## EMC1 (ER membrane protein complex subunit 1), Chlorocebus sabaeus

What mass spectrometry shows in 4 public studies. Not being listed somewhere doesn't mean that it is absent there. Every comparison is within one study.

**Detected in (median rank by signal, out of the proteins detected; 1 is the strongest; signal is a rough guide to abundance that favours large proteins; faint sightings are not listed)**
  COS-7 cells [no. 820 of 7900 (1 study)]
  Vero E6 cells (Chlorocebus sabaeus with Severe acute respiratory syndrome coronavirus 2) [no. 1000 of 4300 (3 studies, 770 to 2100)]
  Vero E6 cells [no. 1900 of 4000 (1 study)]